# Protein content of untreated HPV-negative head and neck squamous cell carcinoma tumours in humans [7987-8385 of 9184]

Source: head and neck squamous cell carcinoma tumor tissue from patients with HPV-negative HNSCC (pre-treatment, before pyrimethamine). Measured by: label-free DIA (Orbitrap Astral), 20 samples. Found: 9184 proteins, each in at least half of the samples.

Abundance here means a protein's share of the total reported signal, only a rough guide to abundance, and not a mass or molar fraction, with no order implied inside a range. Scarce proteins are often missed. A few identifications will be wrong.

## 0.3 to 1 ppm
ABCA8 – ABC-type organic anion transporter ABCA8
ABHD3 – Phospholipase ABHD3
AMFR – E3 ubiquitin-protein ligase AMFR
ANKS6 – Ankyrin repeat and SAM domain-containing protein 6
ARID4B – AT-rich interactive domain-containing protein 4B
ARSD – Arylsulfatase D
ASXL3 – Putative Polycomb group protein ASXL3
C2orf76 – UPF0538 protein C2orf76
CAND2 – Cullin-associated NEDD8-dissociated protein 2
CARD9 – Caspase recruitment domain-containing protein 9
CDCA5 – Sororin
DENND6A – Protein DENND6A
DIAPH3 – Protein diaphanous homolog 3
DSCC1 – Sister chromatid cohesion protein DCC1
ECD – Protein ecdysoneless homolog
FADS1 – Acyl-CoA (8-3)-desaturase
FAM193A – Protein FAM193A
GTPBP8 – GTP-binding protein 8
HABP4 – Intracellular hyaluronan-binding protein 4
HAUS4 – HAUS augmin-like complex subunit 4
HEPH – Hephaestin
IL33 – Interleukin-33
IRF8 – Interferon regulatory factor 8
KAT6A – Histone acetyltransferase KAT6A
KBTBD7 – Kelch repeat and BTB domain-containing protein 7
KIF14 – Kinesin-like protein KIF14
KRT33B – Keratin, type I cuticular Ha3-II
MED8 – Mediator of RNA polymerase II transcription subunit 8
MEX3D – RNA-binding protein MEX3D
MRPL55 – Large ribosomal subunit protein mL55
MUC4 – Mucin-4
NUDT4 – Diphosphoinositol polyphosphate phosphohydrolase 2
OAF – Out at first protein homolog
PACSIN1 – Protein kinase C and casein kinase substrate in neurons protein 1
PARP16 – Protein mono-ADP-ribosyltransferase PARP16
PCDHGC3 – Protocadherin gamma-C3
PGBD5 – PiggyBac transposable element-derived protein 5
PLEKHB2 – Pleckstrin homology domain-containing family B member 2
RASSF7 – Ras association domain-containing protein 7
SECISBP2L – Selenocysteine insertion sequence-binding protein 2-like
SEMA4C – Semaphorin-4C
SHCBP1 – SHC SH2 domain-binding protein 1
SLC7A6 – Y+L amino acid transporter 2
SMUG1 – Single-strand selective monofunctional uracil DNA glycosylase
SNX16 – Sorting nexin-16
SPATA2L – Spermatogenesis-associated protein 2-like protein
SUZ12 – Polycomb protein SUZ12
SYTL2 – Synaptotagmin-like protein 2
TBCK – TBC domain-containing protein kinase-like protein
TIMM10B – Mitochondrial import inner membrane translocase subunit Tim10 B
TMPRSS11B – Transmembrane protease serine 11B
TMPRSS4 – Transmembrane protease serine 4
TRAF1 – TNF receptor-associated factor 1
TRUB2 – Pseudouridylate synthase TRUB2, mitochondrial
TSEN15 – tRNA-splicing endonuclease subunit Sen15
UNC13B – Protein unc-13 homolog B
USP46 – Ubiquitin carboxyl-terminal hydrolase 46
WDR54 – WD repeat-containing protein 54
YAE1 – Protein YAE1 homolog
ZNF574 – Zinc finger protein 574

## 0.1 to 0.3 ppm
ABHD13 – Protein ABHD13
ABHD17B – Alpha/beta hydrolase domain-containing protein 17B
ABHD2 – Monoacylglycerol lipase ABHD2
ABHD4 – (Lyso)-N-acylphosphatidylethanolamine lipase
ABHD5 – 1-acylglycerol-3-phosphate O-acyltransferase ABHD5
ABL2 – Tyrosine-protein kinase ABL2
ACP7 – Acid phosphatase type 7
ADAMTS7 – A disintegrin and metalloproteinase with thrombospondin motifs 7
ADCK1 – AarF domain-containing protein kinase 1
ADGRA2 – Adhesion G protein-coupled receptor A2
ADGRF5 – Adhesion G protein-coupled receptor F5
ADH1C – Alcohol dehydrogenase 1C
AFF4 – AF4/FMR2 family member 4
AGMAT – Guanidino acid hydrolase, mitochondrial
AKNA – Microtubule organization protein AKNA
ALKBH3 – Alpha-ketoglutarate-dependent dioxygenase alkB homolog 3
ALPK1 – Alpha-protein kinase 1
AMACR – Alpha-methylacyl-CoA racemase
AMMECR1 – Nuclear protein AMMECR1
AMPH – Amphiphysin
ANAPC13 – Anaphase-promoting complex subunit 13
ANGPTL4 – Angiopoietin-related protein 4
ANKRD16 – Ankyrin repeat domain-containing protein 16
ARHGAP39 – Rho GTPase-activating protein 39
ARHGAP6 – Rho GTPase-activating protein 6
ARHGEF4 – Rho guanine nucleotide exchange factor 4
ARL14EP – ARL14 effector protein
ARL5A – ADP-ribosylation factor-like protein 5A
ASB6 – Ankyrin repeat and SOCS box protein 6
ATF7 – Cyclic AMP-dependent transcription factor ATF-7
ATP11C – Phospholipid-transporting ATPase IG
ATP13A2 – Polyamine-transporting ATPase 13A2
ATP7A – Copper-transporting ATPase 1
ATP8A1 – Phospholipid-transporting ATPase IA
ATP9B – Probable phospholipid-transporting ATPase IIB
B3GALT6 – Beta-1,3-galactosyltransferase 6
B4GALNT3 – Beta-1,4-N-acetylgalactosaminyltransferase 3
B4GALT7 – Beta-1,4-galactosyltransferase 7
BCAR3 – Breast cancer anti-estrogen resistance protein 3
BCAS1 – Breast carcinoma-amplified sequence 1
BCL2 – Apoptosis regulator Bcl-2
BCL2L2 – Bcl-2-like protein 2
BEND3 – BEN domain-containing protein 3
BLZF1 – Golgin-45
BRD9 – Bromodomain-containing protein 9
BRWD1 – Bromodomain and WD repeat-containing protein 1
BRWD3 – Bromodomain and WD repeat-containing protein 3
BTBD9 – BTB/POZ domain-containing protein 9
BTN2A1 – Butyrophilin subfamily 2 member A1
C15orf39 – Uncharacterized protein C15orf39
C18orf21 – UPF0711 protein C18orf21
C1orf226 – Uncharacterized protein C1orf226
C1orf52 – UPF0690 protein C1orf52
C1QTNF3 – Complement C1q tumor necrosis factor-related protein 3
C2orf69 – Mitochondrial protein C2orf69
C3AR1 – C3a anaphylatoxin chemotactic receptor
CABIN1 – Calcineurin-binding protein cabin-1
CACNB1 – Voltage-dependent L-type calcium channel subunit beta-1
CBX4 – E3 SUMO-protein ligase CBX4
CCND1 – G1/S-specific cyclin-D1
CCNYL1 – Cyclin-Y-like protein 1
CD200 – OX-2 membrane glycoprotein
CD200R1 – Cell surface glycoprotein CD200 receptor 1
CD7 – T-cell antigen CD7
CDAN1 – Codanin-1
CDC42EP3 – Cdc42 effector protein 3
CDK5RAP2 – CDK5 regulatory subunit-associated protein 2
CEMIP – Cell migration-inducing and hyaluronan-binding protein
CEP192 – Centrosomal protein of 192 kDa
CEP350 – Centrosome-associated protein 350
CERS5 – Ceramide synthase 5
CFLAR – CASP8 and FADD-like apoptosis regulator
CHAF1A – Chromatin assembly factor 1 subunit A
CHCHD7 – Coiled-coil-helix-coiled-coil-helix domain-containing protein 7
CHDH – Choline dehydrogenase, mitochondrial
CKS2 – Cyclin-dependent kinases regulatory subunit 2
CLCN3 – H(+)/Cl(-) exchange transporter 3
CLMN – Calmin
CNDP1 – Beta-Ala-His dipeptidase
CNEP1R1 – Nuclear envelope phosphatase-regulatory subunit 1
CNTROB – Centrobin
CRACR2A – EF-hand calcium-binding domain-containing protein 4B
CRIPT – Cysteine-rich PDZ-binding protein
CSGALNACT1 – Chondroitin sulfate N-acetylgalactosaminyltransferase 1
CTU2 – Cytoplasmic tRNA 2-thiolation protein 2
CXCR1 – C-X-C chemokine receptor type 1
CYP4X1 – Cytochrome P450 4X1
CYTH4 – Cytohesin-4
DFFB – DNA fragmentation factor subunit beta
DKK3 – Dickkopf-related protein 3
DLL1 – Delta-like protein 1
DMPK – Myotonin-protein kinase
DNAAF2 – Protein kintoun
DNAJB5 – DnaJ homolog subfamily B member 5
DQX1 – ATP-dependent RNA helicase homolog DQX1
EDEM2 – ER degradation-enhancing alpha-mannosidase-like protein 2
ELL – RNA polymerase II elongation factor ELL
ELOVL5 – Very long chain fatty acid elongase 5
EMB – Embigin
ENPP2 – Autotaxin
ENTPD7 – Ectonucleoside triphosphate diphosphohydrolase 7
ERICH1 – Glutamate-rich protein 1
ESRRA – Steroid hormone receptor ERR1
ETV3 – ETS translocation variant 3
EVI5L – EVI5-like protein
EXOC3L2 – Exocyst complex component 3-like protein 2
EXT1 – Exostosin-1
EXTL3 – Exostosin-like 3
F7 – Coagulation factor VII
FAM118A – Protein FAM118A
FAM135A – Protein FAM135A
FAM169A – Soluble lamin-associated protein of 75 kDa
FBXL17 – F-box/LRR-repeat protein 17
FEZ1 – Fasciculation and elongation protein zeta-1
FGFR1 – Fibroblast growth factor receptor 1
FGGY – FGGY carbohydrate kinase domain-containing protein
FHIT – Bis(5'-adenosyl)-triphosphatase
GABPB1 – GA-binding protein subunit beta-1
GALNT10 – Polypeptide N-acetylgalactosaminyltransferase 10
GANC – Neutral alpha-glucosidase C
GAS2L1 – GAS2-like protein 1
GFER – FAD-linked sulfhydryl oxidase ALR
GJB5 – Gap junction beta-5 protein
GLI3 – Transcriptional activator GLI3
GRAMD2B – GRAM domain-containing protein 2B
GSTCD – Glutathione S-transferase C-terminal domain-containing protein
HAPLN1 – Hyaluronan and proteoglycan link protein 1
HAUS5 – HAUS augmin-like complex subunit 5
HELB – DNA helicase B
HELLS – Lymphoid-specific helicase
HERC3 – Probable E3 ubiquitin-protein ligase HERC3
HGSNAT – Heparan-alpha-glucosaminide N-acetyltransferase
HLA-DOB – HLA class II histocompatibility antigen, DO beta chain
HPGDS – Hematopoietic prostaglandin D synthase
HSD17B7 – 3-keto-steroid reductase/17-beta-hydroxysteroid dehydrogenase 7
HYI – Putative hydroxypyruvate isomerase
IBTK – Inhibitor of Bruton tyrosine kinase
IFNGR1 – Interferon gamma receptor 1
IGFLR1 – IGF-like family receptor 1
IGHMBP2 – DNA-binding protein SMUBP-2
IGHV1-45 – Immunoglobulin heavy variable 1-45
IL2RG – Cytokine receptor common subunit gamma
INAVA – Innate immunity activator protein
INCENP – Inner centromere protein
ITGA11 – Integrin alpha-11
JAM2 – Junctional adhesion molecule B
KAT5 – Histone acetyltransferase KAT5
KDM5B – Lysine-specific demethylase 5B
KHDC4 – KH homology domain-containing protein 4
KLF13 – Krueppel-like factor 13
LHFPL2 – LHFPL tetraspan subfamily member 2 protein
LILRB3 – Leukocyte immunoglobulin-like receptor subfamily B member 3
LIMK1 – LIM domain kinase 1
LIX1L – LIX1-like protein
LLPH – Protein LLP homolog
LMTK2 – Serine/threonine-protein kinase LMTK2
LPIN1 – Phosphatidate phosphatase LPIN1
LRMDA – Leucine-rich melanocyte differentiation-associated protein
MAP3K1 – Mitogen-activated protein kinase kinase kinase 1
MAP4K2 – Mitogen-activated protein kinase kinase kinase kinase 2
MARCHF6 – E3 ubiquitin-protein ligase MARCHF6
MARCHF7 – E3 ubiquitin-protein ligase MARCHF7
MBTPS2 – Membrane-bound transcription factor site-2 protease
MCRS1 – Microspherule protein 1
MCUR1 – Mitochondrial calcium uniporter regulator 1
MED13L – Mediator of RNA polymerase II transcription subunit 13-like
MED21 – Mediator of RNA polymerase II transcription subunit 21
MEGF6 – Multiple epidermal growth factor-like domains protein 6
MEGF9 – Multiple epidermal growth factor-like domains protein 9
METTL2B – tRNA N(3)-cytidine methyltransferase METTL2B
MFSD1 – Lysosomal dipeptide transporter MFSD1
MINDY2 – Ubiquitin carboxyl-terminal hydrolase MINDY-2
MPLKIP – M-phase-specific PLK1-interacting protein
MRGPRF – Mas-related G-protein coupled receptor member F
MSANTD2 – Myb/SANT-like DNA-binding domain-containing protein 2
MSR1 – Macrophage scavenger receptor types I and II
MTSS2 – Protein MTSS 2
NABP2 – SOSS complex subunit B1
NCBP2AS2 – Protein NCBP2AS2
NDN – Necdin
NDUFAF8 – NADH dehydrogenase [ubiquinone] 1 alpha subcomplex assembly factor 8
NEPRO – Nucleolus and neural progenitor protein
NGEF – Ephexin-1
NR2F2 – COUP transcription factor 2
NSD2 – Histone-lysine N-methyltransferase NSD2
NSD3 – Histone-lysine N-methyltransferase NSD3
NTN1 – Netrin-1
NUAK2 – NUAK family SNF1-like kinase 2
OFD1 – Centriole and centriolar satellite protein OFD1
OGFOD2 – 2-oxoglutarate and iron-dependent oxygenase domain-containing protein 2
OSCAR – Osteoclast-associated immunoglobulin-like receptor
PADI1 – Protein-arginine deiminase type-1
PAFAH2 – Platelet-activating factor acetylhydrolase 2, cytoplasmic
PAXIP1 – PAX-interacting protein 1
PCDH18 – Protocadherin-18
PCDHGA10 – Protocadherin gamma-A10
PDGFRL – Platelet-derived growth factor receptor-like protein
PECR – Peroxisomal trans-2-enoyl-CoA reductase
PEX10 – Peroxisome biogenesis factor 10
PHF1 – PHD finger protein 1
PHF12 – PHD finger protein 12
PHF21A – PHD finger protein 21A
PHKA1 – Phosphorylase b kinase regulatory subunit alpha, skeletal muscle isoform
PIAS1 – E3 SUMO-protein ligase PIAS1
PIAS2 – E3 SUMO-protein ligase PIAS2
PIGH – Phosphatidylinositol N-acetylglucosaminyltransferase subunit H
PIP4P1 – Type 1 phosphatidylinositol 4,5-bisphosphate 4-phosphatase
PITPNC1 – Cytoplasmic phosphatidylinositol transfer protein 1
PLA2G3 – Group 3 secretory phospholipase A2
PLCD3 – 1-phosphatidylinositol 4,5-bisphosphate phosphodiesterase delta-3
PLEKHN1 – Pleckstrin homology domain-containing family N member 1
PLEKHO1 – Pleckstrin homology domain-containing family O member 1
PLK1 – Serine/threonine-protein kinase PLK1
PLPP1 – Phospholipid phosphatase 1
POGK – Pogo transposable element with KRAB domain
POLG2 – DNA polymerase subunit gamma-2
POLR2M – DNA-directed RNA polymerase II subunit GRINL1A, isoforms 4/5
POLR3C – DNA-directed RNA polymerase III subunit RPC3
POMT1 – Protein O-mannosyl-transferase 1
POT1 – Protection of telomeres protein 1
PPM1M – Protein phosphatase 1M
PRG4 – Proteoglycan 4
PRKAR1B – cAMP-dependent protein kinase type I-beta regulatory subunit
PRMT7 – Protein arginine N-methyltransferase 7
PROSER1 – Proline and serine-rich protein 1
PSME3IP1 – PSME3-interacting protein
PTCD1 – Pentatricopeptide repeat-containing protein 1, mitochondrial
PTPN22 – Tyrosine-protein phosphatase non-receptor type 22
PXMP2 – Peroxisomal membrane protein 2
PYROXD1 – Pyridine nucleotide-disulfide oxidoreductase domain-containing protein 1
RAB20 – Ras-related protein Rab-20
RAB37 – Ras-related protein Rab-37
RAB3IL1 – Guanine nucleotide exchange factor for Rab-3A
RAB5IF – GEL complex subunit OPTI
RABL2A – Rab-like protein 2A
RALGPS2 – Ras-specific guanine nucleotide-releasing factor RalGPS2
RARG – Retinoic acid receptor gamma
RGL2 – Ral guanine nucleotide dissociation stimulator-like 2
RNASEH1 – Ribonuclease H1
RNF146 – E3 ubiquitin-protein ligase RNF146
RNF168 – E3 ubiquitin-protein ligase RNF168
RNF39 – RING finger protein 39
RNF41 – E3 ubiquitin-protein ligase NRDP1
RNFT1 – E3 ubiquitin-protein ligase RNFT1
SBF2 – Myotubularin-related protein 13
SBSPON – Somatomedin-B and thrombospondin type-1 domain-containing protein
SCAPER – S phase cyclin A-associated protein in the endoplasmic reticulum
SEL1L3 – Protein sel-1 homolog 3
SENP7 – Sentrin-specific protease 7
SETD1B – Histone-lysine N-methyltransferase SETD1B
SETD5 – Histone-lysine N-methyltransferase SETD5
SGMS1 – Phosphatidylcholine:ceramide cholinephosphotransferase 1
SH2D3A – SH2 domain-containing protein 3A
SIN3B – Paired amphipathic helix protein Sin3b
SLAMF1 – Signaling lymphocytic activation molecule
SLAMF7 – SLAM family member 7
SLC15A3 – Solute carrier family 15 member 3
SLC25A15 – Mitochondrial ornithine transporter 1
SLC2A13 – Proton myo-inositol cotransporter
SLC30A5 – Proton-coupled zinc antiporter SLC30A5
SLC35B3 – Adenosine 3'-phospho 5'-phosphosulfate transporter 2
SLC35C1 – GDP-fucose transporter 1
SLC37A2 – Glucose-6-phosphate exchanger SLC37A2
SLC40A1 – Ferroportin
SLITRK6 – SLIT and NTRK-like protein 6
SMIM12 – Small integral membrane protein 12
SMURF2 – E3 ubiquitin-protein ligase SMURF2
SNRK – SNF-related serine/threonine-protein kinase
SNX11 – Sorting nexin-11
SNX14 – Sorting nexin-14
SPAG5 – Sperm-associated antigen 5
SPDL1 – Protein Spindly
SPOCK2 – Testican-2
SREK1IP1 – Protein SREK1IP1
SRGAP3 – SLIT-ROBO Rho GTPase-activating protein 3
STK35 – Serine/threonine-protein kinase 35
STX2 – Syntaxin-2
SUFU – Suppressor of fused homolog
SULT1B1 – Sulfotransferase 1B1
SULT1E1 – Sulfotransferase 1E1
SUPT7L – STAGA complex 65 subunit gamma
TADA3 – Transcriptional adapter 3
TAF1 – Transcription initiation factor TFIID subunit 1
TAF1C – TATA box-binding protein-associated factor RNA polymerase I subunit C
TATDN3 – Deoxyribonuclease TATDN3
TBC1D20 – TBC1 domain family member 20
TDRP – Testis development-related protein
TENT2 – Poly(A) RNA polymerase GLD2
TFDP1 – Transcription factor Dp-1
THAP11 – THAP domain-containing protein 11
TIMELESS – Protein timeless homolog
TINF2 – TERF1-interacting nuclear factor 2
TLE4 – Transducin-like enhancer protein 4
TLR8 – Toll-like receptor 8
TMC8 – Transmembrane channel-like protein 8
TMEM131L – Transmembrane protein 131-like
TMEM181 – Transmembrane protein 181
TMEM62 – Transmembrane protein 62
TMEM9 – Proton-transporting V-type ATPase complex assembly regulator TMEM9
TMTC4 – Protein O-mannosyl-transferase TMTC4
TNFRSF21 – Tumor necrosis factor receptor superfamily member 21
TNFRSF6B – Tumor necrosis factor receptor superfamily member 6B
TNK2 – Activated CDC42 kinase 1
TNRC18 – Trinucleotide repeat-containing gene 18 protein
TOMM40L – Mitochondrial import receptor subunit TOM40B
TPCN1 – Two pore channel protein 1
TRAF4 – TNF receptor-associated factor 4
TRAF5 – TNF receptor-associated factor 5
TRERF1 – Transcriptional-regulating factor 1
TRIM54 – Tripartite motif-containing protein 54
TRPM7 – Transient receptor potential cation channel subfamily M member 7
TRPT1 – tRNA 2'-phosphotransferase 1
TSKU – Tsukushi
TTC7B – Tetratricopeptide repeat protein 7B
UBE2B – Ubiquitin-conjugating enzyme E2 B
ULK3 – Serine/threonine-protein kinase ULK3
UNG – Uracil-DNA glycosylase
UPF3A – Regulator of nonsense transcripts 3A
URGCP – Up-regulator of cell proliferation
USP2 – Ubiquitin carboxyl-terminal hydrolase 2
USP28 – Ubiquitin carboxyl-terminal hydrolase 28
USP42 – Ubiquitin carboxyl-terminal hydrolase 42
UXS1 – UDP-glucuronic acid decarboxylase 1
WDR19 – WD repeat-containing protein 19
WDR35 – WD repeat-containing protein 35
WDR76 – WD repeat-containing protein 76
YIPF1 – Protein YIPF1
YJU2 – Splicing factor YJU2
ZBED1 – E3 SUMO-protein ligase ZBED1
ZBTB14 – Zinc finger and BTB domain-containing protein 14
ZBTB4 – Zinc finger and BTB domain-containing protein 4
ZCCHC9 – Zinc finger CCHC domain-containing protein 9
ZFAND5 – AN1-type zinc finger protein 5
ZNF280C – Zinc finger protein 280C
ZNF362 – Zinc finger protein 362
ZNF503 – Zinc finger protein 503
ZNF512B – Zinc finger protein 512B
ZNF703 – Zinc finger protein 703
ZNF773 – Zinc finger protein 773